**phenylalanine--tRNA ligase alpha subunit isoform X2 (XP_003123385.1), Sus scrofa**

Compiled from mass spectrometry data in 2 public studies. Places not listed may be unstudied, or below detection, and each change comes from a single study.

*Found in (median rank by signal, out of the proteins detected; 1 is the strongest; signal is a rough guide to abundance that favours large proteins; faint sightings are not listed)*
muscle satellite cells  #1200 of 2700 (1 study)
skeletal muscle (thigh)  #1100 of 1700 (1 study)
skeletal muscle (upper arm)  #1100 of 1600 (1 study)
skeletal muscle  #1400 of 2100 (1 study)